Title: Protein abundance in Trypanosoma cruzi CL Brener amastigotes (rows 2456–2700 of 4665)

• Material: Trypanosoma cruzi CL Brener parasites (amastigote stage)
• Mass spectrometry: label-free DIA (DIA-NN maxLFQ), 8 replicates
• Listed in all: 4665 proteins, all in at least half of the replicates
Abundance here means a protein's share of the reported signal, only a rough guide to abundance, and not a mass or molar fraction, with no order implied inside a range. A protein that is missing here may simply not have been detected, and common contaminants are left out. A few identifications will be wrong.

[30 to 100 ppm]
gene	accession	protein name
JBP1B	Q4DLX9	Thymine dioxygenase JBP1-B
Tc00.1047053409117.10	Q4CMJ0	Dynein light chain
Tc00.1047053460127.20	Q4CSD4	CAAX prenyl protease
Tc00.1047053463155.20	Q4CU66	Retrotransposon hot spot (RHS) protein, putative
Tc00.1047053474341.9	Q4CKW5	Dynein heavy chain, putative
Tc00.1047053503527.20	Q4CXB1	Uncharacterized protein
Tc00.1047053503559.100	Q4DCB9	Long-chain-fatty-acid-CoA ligase protein, putative
Tc00.1047053503571.10	Q4CSS5	Flagellum-adhesion glycoprotein, putative
Tc00.1047053503579.100	Q4DDF9	Cytosolic Fe-S cluster assembly factor NUBP2 homolog
Tc00.1047053503593.20	Q4D510	Uncharacterized protein
Tc00.1047053503597.10	Q4CME2	Homoserine kinase, putative
Tc00.1047053503669.10	Q4CPA7	Uncharacterized protein
Tc00.1047053503697.20	Q4DKG3	Uncharacterized protein
Tc00.1047053503723.80	Q4D9M6	Conserved oligomeric Golgi complex subunit 7
Tc00.1047053503887.40	Q4CYT8	Uncharacterized protein
Tc00.1047053503897.20	Q4DKP3	Uncharacterized protein
Tc00.1047053504057.160	Q4DSD7	Cilia- and flagella-associated protein 418
Tc00.1047053504099.10	Q4DBD1	Retrotransposon hot spot (RHS) protein, putative
Tc00.1047053504105.190	Q4DZ93	Gamma-soluble NSF attachment protein
Tc00.1047053504109.140	Q4DR34	DNA-directed RNA polymerase
Tc00.1047053504129.40	Q4CSE9	Protein phosphatase
Tc00.1047053504147.60	Q4DZN9	Chaperone DnaJ protein, putative
Tc00.1047053504149.90	Q4DUQ4	Uncharacterized protein
Tc00.1047053504153.140	Q4E2R9	Aminopeptidase, putative
Tc00.1047053504153.370	Q4E2P7	Uncharacterized protein
Tc00.1047053504167.30	Q4CSB9	Mitogen-activated protein kinase
Tc00.1047053504215.20	Q4D1M4	Glycosyltransferase, putative
Tc00.1047053504253.10	Q4D4T8	Uncharacterized protein
Tc00.1047053504427.130	Q4DYN0	5'-3' exonuclease XRNC, putative
Tc00.1047053504449.30	Q4CWT2	Cyclic nucleotide-binding domain-containing protein
Tc00.1047053504881.20	Q4D653	Peroxisomal membrane protein PEX16
Tc00.1047053504881.30	Q4D652	Uncharacterized protein
Tc00.1047053505807.260	Q4DQG4	Uncharacterized protein
Tc00.1047053505987.20	Q4CY17	WW domain-containing protein
Tc00.1047053505989.82	Q4D5M2	RuvB-like helicase
Tc00.1047053506009.100	Q4DF84	ADP-ribosylation factor-like protein, putative
Tc00.1047053506041.60	Q4CYP9	Uncharacterized protein
Tc00.1047053506123.20	Q4CYD5	Uncharacterized protein
Tc00.1047053506147.190	Q4DT88	Uncharacterized protein
Tc00.1047053506147.80	Q4DT99	Present in the outer mitochondrial membrane proteome 6
Tc00.1047053506155.60	Q4DFG3	Aldehyde dehydrogenase, putative
Tc00.1047053506163.30	Q4D737	Uncharacterized protein
Tc00.1047053506195.120	Q4DXL4	Alpha-mannosidase
Tc00.1047053506195.290	Q4DXJ7	DUF1479 domain-containing protein
Tc00.1047053506199.20	Q4CN44	Amastin
Tc00.1047053506219.30	Q4CR35	Exosome component CSL4, putative
Tc00.1047053506221.80	Q4D8M8	NAD+ synthase, putative
Tc00.1047053506227.80	Q4DSW2	DNA-directed DNA polymerase
Tc00.1047053506241.50	Q4DU40	Arf-GAP domain-containing protein
Tc00.1047053506247.350	Q4E120	Uncharacterized protein
Tc00.1047053506265.100	Q4DT16	RNA helicase
Tc00.1047053506297.40	Q4E0R4	MIF4G domain-containing protein
Tc00.1047053506301.30	Q4D0L5	Nucleoporin
Tc00.1047053506337.70	Q4DKY2	oxoglutarate dehydrogenase (succinyl-transferring)
Tc00.1047053506363.100	Q4DAH9	Uncharacterized protein
Tc00.1047053506399.10	Q4D4H8	AP complex subunit sigma
Tc00.1047053506399.40	Q4D4H5	RRM domain-containing protein
Tc00.1047053506401.250	Q4E3R8	Uncharacterized protein
Tc00.1047053506443.60	Q4DMF3	Uncharacterized protein
Tc00.1047053506475.14	Q4DS49	Phosphatidylinositol 3-kinase, putative
Tc00.1047053506525.150	Q4DK20	Uncharacterized protein
Tc00.1047053506525.40	Q4DK29	Syntaxin 5, putative
Tc00.1047053506529.640	Q4E5L8	Uncharacterized protein
Tc00.1047053506559.20	Q4E5C5	Uncharacterized protein
Tc00.1047053506559.240	Q4E5A6	Glycosyl hydrolase
Tc00.1047053506579.10	Q4DAY6	ABC transporter, putative
Tc00.1047053506583.50	Q4CWR2	Uncharacterized protein
Tc00.1047053506635.50	Q4DIQ7	Uncharacterized protein
Tc00.1047053506637.10	Q4DD07	Uncharacterized protein
Tc00.1047053506677.39	Q4CPK0	Mitochondrial elongation factor G, putative
Tc00.1047053506679.130	Q4E090	Uncharacterized protein
Tc00.1047053506685.30	Q4D1A0	dTMP kinase
Tc00.1047053506691.70	Q4D969	Uncharacterized protein
Tc00.1047053506715.50	Q4CUR8	V-SNARE coiled-coil homology domain-containing protein
Tc00.1047053506737.100	Q4DGS2	Nucleoside 2-deoxyribosyltransferase
Tc00.1047053506775.30	Q4DRI1	Tubulin-tyrosine ligase-like protein, putative
Tc00.1047053506777.20	Q4DC76	PUA domain-containing protein
Tc00.1047053506789.310	Q4DZV8	MYND-type domain-containing protein
Tc00.1047053506793.70	Q4DDH2	Conserved oligomeric Golgi complex subunit 4
Tc00.1047053506825.200	Q4DZE3	Uncharacterized protein
Tc00.1047053506825.70	Q4DZF5	Threonine dehydratase-like, putative
Tc00.1047053506835.90	Q4DGP6	Dynein heavy chain region D6 P-loop domain-containing protein
Tc00.1047053506855.60	Q4E1T8	Uncharacterized protein
Tc00.1047053506865.60	Q4D5Q1	Uncharacterized protein
Tc00.1047053506885.170	Q4E4I3	Uncharacterized protein
Tc00.1047053506885.20	Q4E4J4	PRORP domain-containing protein
Tc00.1047053506925.330	Q4E4L6	TATA-binding protein interacting (TIP20) domain-containing protein
Tc00.1047053506925.40	Q4E4P5	DNA-directed RNA polymerase subunit beta
Tc00.1047053506925.400	Q4E4L0	RRM domain-containing protein
Tc00.1047053506925.530	Q4E4J9	ABC transporter, putative
Tc00.1047053506931.10	Q4D2M6	Haloacid dehalogenase-like hydrolase, putative
Tc00.1047053506933.50	Q4DCB0	C3H1-type domain-containing protein
Tc00.1047053506937.10	Q4CTR7	Malate dehydrogenase
Tc00.1047053506943.114	Q4DCN3	U6 snRNA-associated Sm-like protein LSm5p
Tc00.1047053506945.170	Q4DX83	Rhodanese domain-containing protein
Tc00.1047053506945.250	Q4DX75	Uncharacterized protein
Tc00.1047053506945.50	Q4DX93	T-complex protein 11
Tc00.1047053506989.180	Q4DW90	U3 small nucleolar ribonucleoprotein protein MPP10, putative
Tc00.1047053506999.130	Q4DP30	Uncharacterized protein
Tc00.1047053507001.70	Q4DF21	Syntaxin, putative
Tc00.1047053507011.210	Q4DU96	Cap-specific mRNA (nucleoside-2'-O-)-methyltransferase
Tc00.1047053507019.60	Q4DA51	Uncharacterized protein
Tc00.1047053507047.120	Q4DPS5	Inositol-1-monophosphatase
Tc00.1047053507053.30	Q4DTK2	UFSP1/2/DUB catalytic domain-containing protein
Tc00.1047053507083.10	Q4DPN2	Uncharacterized protein
Tc00.1047053507105.30	Q4DAL9	EF-hand domain-containing protein
Tc00.1047053507159.30	Q4D0Z2	Uncharacterized protein
Tc00.1047053507491.100	Q4DRJ0	Uncharacterized protein
Tc00.1047053507539.40	Q4CUS5	PSP1 C-terminal domain-containing protein
Tc00.1047053507601.140	Q4DDL8	ATP-dependent RNA helicase
Tc00.1047053507669.130	Q4DRV8	Phosducin domain-containing protein
Tc00.1047053507723.150	Q4DQJ1	Uncharacterized protein
Tc00.1047053507765.110	Q4DFU1	EF-hand domain-containing protein
Tc00.1047053507775.20	Q4CTU9	SET domain-containing protein
Tc00.1047053507795.50	Q4D090	Syntaxin, putative
Tc00.1047053507803.40	Q4D6G1	Uncharacterized protein
Tc00.1047053507849.50	Q4D659	Cysteine proteinase, putative
Tc00.1047053507911.30	Q4DCT6	Dispersed gene family protein 1 (DGF-1), putative
Tc00.1047053507991.80	Q4DJF1	High-temperature-induced dauer-formation protein
Tc00.1047053508027.110	Q4DFZ2	Pyroglutamyl-peptidase I (PGP), putative
Tc00.1047053508027.40	Q4DG00	Folate/pteridine transporter, putative
Tc00.1047053508153.410	Q4E649	Uncharacterized protein
Tc00.1047053508177.129	Q4DF36	Cystathionine beta-synthase, putative
Tc00.1047053508197.20	Q4CNF3	ADP-ribosylation factor, putative
Tc00.1047053508207.230	Q4DVL0	6-phosphofructo-2-kinase/fructose-2, 6-biphosphatase, putative
Tc00.1047053508219.20	Q4DNF9	Trans-sialidase, putative
Tc00.1047053508231.210	Q4DW53	CCDC81 HU domain-containing protein
Tc00.1047053508271.30	Q4CXE1	MEX67-like NTF2-like domain-containing protein
Tc00.1047053508277.20	Q4E0Z5	non-specific serine/threonine protein kinase
Tc00.1047053508441.70	Q4DB76	Enoyl-CoA hydratase/Enoyl-CoA isomerase/3-hydroxyacyl-CoA dehydrogenase, putative
Tc00.1047053508461.60	Q4E4V9	Synaptojanin (N-terminal domain), putative
Tc00.1047053508479.120	Q4E2L2	Pumilio/PUF RNA binding protein 8, putative
Tc00.1047053508479.240	Q4E2J7	PH-like domain-containing protein
Tc00.1047053508479.330	Q4E2I7	BRO1 domain-containing protein
Tc00.1047053508489.30	Q4CUY0	Uncharacterized protein
Tc00.1047053508567.70	Q4D8F7	Peptidyl-prolyl cis-trans isomerase
Tc00.1047053508569.70	Q4DHI6	Uncharacterized protein
Tc00.1047053508601.20	Q4DBQ8	Threonylcarbamoyl-AMP synthase
Tc00.1047053508693.40	Q4DTV9	ZFP family member
Tc00.1047053508707.100	Q4E267	Uncharacterized protein
Tc00.1047053508707.194	Q4E257	Trypanosoma Tc-38 (p38) protein domain-containing protein
Tc00.1047053508707.80	Q4E269	RNA-binding protein, putative
Tc00.1047053508717.60	Q4D9H3	Trans-sialidase, putative
Tc00.1047053508719.9	Q4D3G3	Uncharacterized protein
Tc00.1047053508727.60	Q4CWH5	RanBD1 domain-containing protein
Tc00.1047053508815.70	Q4DMJ7	Sas10 C-terminal domain-containing protein
Tc00.1047053508837.130	Q4DUF6	MIF4G domain-containing protein
Tc00.1047053508897.40	Q4D938	Uncharacterized protein
Tc00.1047053508909.200	Q4E1K8	Uncharacterized protein
Tc00.1047053508955.10	Q4CM93	Syntaxin, putative
Tc00.1047053509007.20	Q4DSM6	SPRY domain-containing protein
Tc00.1047053509047.60	Q4D6D6	LRRK2 ARM repeat domain-containing protein
Tc00.1047053509151.70	Q4DI56	Uncharacterized protein
Tc00.1047053509171.90	Q4D874	Splicing factor 3A, putative
Tc00.1047053509205.30	Q4D7F2	Eukaryotic translation initiation factor 3 subunit E
Tc00.1047053509237.10	Q4DJT8	Mevalonate kinase
Tc00.1047053509331.200	Q4DQX1	ABC transporter, putative
Tc00.1047053509331.80	Q4DQY1	Uncharacterized protein
Tc00.1047053509337.10	Q4CPM6	PH-like domain-containing protein
Tc00.1047053509399.20	Q4DUN5	Metacaspase, putative
Tc00.1047053509409.10	Q4CLI0	Protein kinase, putative
Tc00.1047053509455.70	Q4DIC0	DNA polymerase delta subunit 2, putative
Tc00.1047053509571.30	Q4D0Q7	RAI1-like domain-containing protein
Tc00.1047053509589.40	Q4D1U0	Uncharacterized protein
Tc00.1047053509597.20	Q4CVY4	carbonic anhydrase
Tc00.1047053509647.180	Q4DPA0	nicotinate phosphoribosyltransferase
Tc00.1047053509647.60	Q4DPB2	CW-type domain-containing protein
Tc00.1047053509695.150	Q4DTQ4	Kinesin, putative
Tc00.1047053509715.23	Q4DGF4	RNA-binding protein, putative
Tc00.1047053509719.40	Q4D7J7	Cytochrome P450, putative
Tc00.1047053509779.40	Q4D2T2	Uncharacterized protein
Tc00.1047053509791.160	Q4DNI1	Nucleoporin
Tc00.1047053509829.9	Q4CLQ6	Retrotransposon hot spot (RHS) protein, putative
Tc00.1047053509879.20	Q4CQW7	Uncharacterized protein
Tc00.1047053509965.190	Q4E0U0	DREV methyltransferase, putative
Tc00.1047053509967.30	Q4DLP1	aspartate--tRNA ligase
Tc00.1047053509979.10	Q4E2E9	Uncharacterized protein
Tc00.1047053509991.20	Q4DA94	Treble clef zinc finger domain-containing protein
Tc00.1047053510089.200	Q4DQZ2	JAB1/MPN/MOV34 metalloenzyme domain-containing protein
Tc00.1047053510091.100	Q4DB89	Uncharacterized protein
Tc00.1047053510091.20	Q4DB97	Translation elongation factor KOW-like domain-containing protein
Tc00.1047053510101.240	Q4E3N7	60S ribosomal protein L24, putative
Tc00.1047053510101.270	Q4E3N4	START domain-containing protein
Tc00.1047053510105.80	Q4DZU5	tetrahydrofolate synthase
Tc00.1047053510187.250	Q4E4C6	Dynein light chain
Tc00.1047053510295.50	Q4CZ09	Mitogen-activated protein kinase
Tc00.1047053510305.40	Q4DCR4	t-SNARE coiled-coil homology domain-containing protein
Tc00.1047053510317.40	Q4CY52	Doublecortin domain-containing protein
Tc00.1047053510381.40	Q4CYV1	ERGIC and golgi family 3
Tc00.1047053510439.20	Q4CU99	Uncharacterized protein
Tc00.1047053510491.20	Q4D1A9	Dynein light chain, putative
Tc00.1047053510513.50	Q4D219	HIT domain-containing protein
Tc00.1047053510529.30	Q4CW80	Uncharacterized protein
Tc00.1047053510565.179	Q4DPF2	HEAT repeat-containing protein 1
Tc00.1047053510659.10	Q4DVR5	Serine aminopeptidase S33 domain-containing protein
Tc00.1047053510659.130	Q4DVQ0	tRNA wybutosine-synthesizing protein 4
Tc00.1047053510661.230	Q4DUH1	RRM domain-containing protein
Tc00.1047053510661.40	Q4DUI7	AttH domain-containing protein
Tc00.1047053510689.20	Q4D580	Dihydropteridine reductase
Tc00.1047053510729.70	Q4DWX8	Proteasome subunit alpha type
Tc00.1047053510733.10	Q4D446	p21-activated kinase 3, putative
Tc00.1047053510751.10	Q4CSP5	Ribonuclease, putative
Tc00.1047053510761.44	Q4DG41	Cyclophilin-like protein, putative
Tc00.1047053510771.9	Q4CWT0	ubiquitinyl hydrolase 1
Tc00.1047053510877.130	Q4DPU6	Uncharacterized protein
Tc00.1047053510879.50	Q4DJX8	Regulatory subunit of protein kinase a-like protein, putative
Tc00.1047053510889.310	Q4E2M0	Uncharacterized protein
Tc00.1047053510889.80	Q4E2P1	Serine/threonine-protein phosphatase
Tc00.1047053510897.10	Q4D5L7	Cullin 2, putative
Tc00.1047053510939.9	Q4CTP7	RNA uridylyltransferase
Tc00.1047053511153.110	Q4DHB3	Lysosomal dipeptide transporter MFSD1
Tc00.1047053511211.60	Q4DTP0	Serine/threonine-protein phosphatase
Tc00.1047053511217.160	Q4DVC4	WW domain-containing protein
Tc00.1047053511287.90	Q4DJ02	Ribosome biogenesis protein, putative
Tc00.1047053511295.40	Q4D7R9	tRNA pseudouridine synthase A-like protein, putative
Tc00.1047053511367.90	Q4DYI2	Guanine nucleotide-binding protein subunit beta-like protein
Tc00.1047053511381.40	Q4D133	DNA-directed RNA polymerase
Tc00.1047053511385.100	Q4DKG7	Uncharacterized protein
Tc00.1047053511421.100	Q4DWQ4	Enkurin domain-containing protein
Tc00.1047053511429.30	Q4CT74	Treble clef zinc finger domain-containing protein
Tc00.1047053511435.40	Q4D2L5	Uncharacterized protein
Tc00.1047053511439.40	Q4DAP5	Uncharacterized protein
Tc00.1047053511439.60	Q4DAP3	Uncharacterized protein
Tc00.1047053511491.140	Q4DHN6	Uncharacterized protein
Tc00.1047053511491.60	Q4DHP4	Kinesin-like protein
Tc00.1047053511511.10	Q4DT81	Endosomal trafficking protein RME-8, putative
Tc00.1047053511511.130	Q4DT70	SET domain-containing protein
Tc00.1047053511511.150	Q4DT68	sphinganine-1-phosphate aldolase
Tc00.1047053511545.70	Q4DMS4	Kinteoplast poly(A) polymerase complex 1 subunit
Tc00.1047053511583.30	Q4CVF8	Uncharacterized protein
Tc00.1047053511633.60	Q4D5A9	Structural maintenance of chromosomes protein
Tc00.1047053511633.70	Q4D5A8	Protein kinase, putative
Tc00.1047053511633.79	Q4D5A7	Microtubule-associated protein, putative
Tc00.1047053511653.10	Q4D4G4	Delta-adaptin, putative
Tc00.1047053511725.120	Q4DWI0	Kinetoplast polyadenylation/uridylation factor 2
Tc00.1047053511731.40	Q4D7G1	Uncharacterized protein
Tc00.1047053511733.80	Q4D6Q7	Myosin motor domain-containing protein
Tc00.1047053511735.30	Q4CUQ9	Uncharacterized protein
Tc00.1047053511807.200	Q4E1C5	Uncharacterized protein
Tc00.1047053511821.110	Q4DQT6	Translation initiation factor IF-2, chloroplastic
Tc00.1047053511855.50	Q4D6J7	C2 domain-containing protein
Tc00.1047053511865.90	Q4D3Z5	Dynein heavy chain, putative
Tc00.1047053511869.9	Q4CKS7	Dynein heavy chain, putative
Tc00.1047053511899.30	Q4CT38	Uncharacterized protein
Tc00.1047053511903.180	Q4DU77	Uncharacterized protein